Title: Homeobox protein PKNOX1 (Pknox1), Mus musculus

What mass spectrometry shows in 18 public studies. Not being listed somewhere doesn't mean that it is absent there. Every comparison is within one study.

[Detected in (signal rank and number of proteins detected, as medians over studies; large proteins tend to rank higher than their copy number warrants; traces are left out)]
cardiac outflow tract [rank 2800 of 6200 (1 study)]
E0771 cells [rank 3200 of 6000 (1 study)]
spinal cord stem cell cultures [rank 3900 of 7700 (1 study)]
glomerulus [rank 3900 of 6300 (1 study)]
ovary [rank 4500 of 7900 (1 study)]
bone marrow inflammatory monocytes [rank 4600 of 6700 (1 study)]
embryonic fibroblasts [rank 5300 of 8300 (2 studies, 5200 to 5400)]
retina [rank 5300 of 7700 (1 study)]

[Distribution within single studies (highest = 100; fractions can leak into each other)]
fractions of neural stem cells: nucleus 100, whole 36, cytosol 14

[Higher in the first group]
sorted male germ cells from mouse testis; round spermatids vs late diplotene spermatocytes: 14× (n=3)
sorted male germ cells from mouse testis; early diplotene vs late pachytene spermatocytes: 6.7× (n=3)

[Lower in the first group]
primary B cells from mouse lymph nodes, activated in culture; LPS + IL-4 stimulation vs naive: 3× (n=3)
primary B cells from mouse lymph nodes; activated vs naive: 2.8× (n=3)
B cells purified from lymph nodes of adult C57BL/6 mice; anti-CD40 (40 h) vs naive: 1.5× (n=3)
B cells purified from lymph nodes of adult C57BL/6 mice; anti-CD40 + IL-4 (40 h) vs naive: 2.7× (n=3)
B cells purified from lymph nodes of adult C57BL/6 mice; anti-IgM (40 h) vs naive: 2.4× (n=3)
B cells purified from lymph nodes of adult C57BL/6 mice; anti-IgM + anti-CD40 (40 h) vs naive: 3.1× (n=3); this study has 2 more such comparisons
primary CD4+ T cells from mice transduced with an empty vector; CD3/CD28 activation for 48 h vs non-stimulated, empty vector: 1.7× (n=4)
CD8+ T cells from wild-type mice; CD3/CD28 stimulation for 48 h vs not stimulated, Foxk1 knockout: 1.6× (n=4)
primary hepatocytes isolated from liver of adult male C57BL/6NTac mice and 2D-cultured vs liver of adult male C57BL/6NTac mice; 24 h 2D culture of primary hepatocytes vs whole liver: quantified only in Liver (n=8)
subcutaneous white adipose tissue of male C57BL/6J mice; cold (5 °C) vs thermoneutral (30 °C), 3 weeks: 1.9× (n=5)

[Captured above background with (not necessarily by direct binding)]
nucleic acid affinity pull-downs from lysates of mouse RAW 264.7 macrophages; double-stranded ISD vs single-stranded ISD DNA: quantified only in dsISD DNA (n=4)

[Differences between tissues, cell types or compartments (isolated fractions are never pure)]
mouse neural stem cells; nucleus vs whole cell input: 2.7× higher (n=4)
mouse neural stem cells; nucleus vs cytosol: 7× higher (n=4)

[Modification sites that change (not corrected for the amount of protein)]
S33 phosphorylation (O70477): quiescent primary lung fibroblasts from mice, grown to confluence in culture; 450 mOsm/l medium vs 350 mOsm/l control, both at 37 °C: 1.6× lower (n=2)